Title: ATP-binding cassette sub-family F member 1 (I79_013165), Cricetulus griseus

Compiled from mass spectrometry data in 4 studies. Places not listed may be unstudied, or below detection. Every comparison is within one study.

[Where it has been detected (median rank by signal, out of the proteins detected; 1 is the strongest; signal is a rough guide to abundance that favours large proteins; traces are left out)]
CHO-K1 cells	no. 230 of 4400 (3 studies, 180 to 520)
CHO-K1GS cells	no. 420 of 4700 (1 study)

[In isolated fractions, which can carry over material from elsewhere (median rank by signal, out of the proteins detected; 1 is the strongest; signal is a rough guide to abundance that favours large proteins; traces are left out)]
CHO cells, subcellular fractions pooled	no. 450 of 4600 (1 study)